Vesicular glutamate transporter 1 (Slc17a7), Rattus norvegicus [Q62634]

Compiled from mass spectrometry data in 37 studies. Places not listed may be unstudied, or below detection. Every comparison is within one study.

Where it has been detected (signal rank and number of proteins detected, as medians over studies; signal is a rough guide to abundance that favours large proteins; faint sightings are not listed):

medial prefrontal cortex  no. 220 of 4500 (1 study)
hippocampus  no. 280 of 4000 (11 studies, middle half 250 to 570)
neocortex  no. 280 of 3300 (1 study)
cerebral cortex  no. 320 of 3900 (1 study)
frontal cortex  no. 450 of 5800 (2 studies, 160 to 740)
cerebellum molecular layer  no. 460 of 5100 (1 study)
brain  no. 400 of 3200 (9 studies, middle half 260 to 600)
lateral septum  no. 530 of 3800 (1 study)
medial amygdala  no. 680 of 4500 (1 study)
nucleus accumbens  no. 980 of 5900 (2 studies, 360 to 1600)
cerebellar white matter  no. 1100 of 4900 (1 study)
spinal cord  no. 3200 of 6200 (3 studies, 1400 to 3300)
cortical neurons  no. 2900 of 4700 (1 study)

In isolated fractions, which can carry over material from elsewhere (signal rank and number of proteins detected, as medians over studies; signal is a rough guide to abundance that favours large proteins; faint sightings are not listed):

brain, synaptic vesicles  no. 10 of 2300 (2 studies, 5 to 15)
frontal cortex, synaptosomes  no. 570 of 6700 (1 study)
cultured neurons, membranes  no. 380 of 2300 (1 study)
hippocampus, synaptoneurosomes  no. 490 of 3800 (1 study)
striatum, membranes  no. 410 of 2400 (1 study)
hippocampus, synaptosomes  no. 410 of 2100 (1 study)

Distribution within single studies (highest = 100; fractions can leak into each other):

brain 100

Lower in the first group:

right brain hemisphere of postnatal day 7 Wistar rat pups; hypoxia-ischemia with placebo vs sham surgery: 1.5x (n=12)

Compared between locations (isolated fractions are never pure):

Rattus norvegicus brain; synaptic vesicle fraction vs synaptosome fraction: 17x higher (n=3)
Rattus norvegicus; brain vs liver: quantified only in brain (n=3)
Rattus norvegicus; liver vs brain: quantified only in brain (n=8, technical repeats)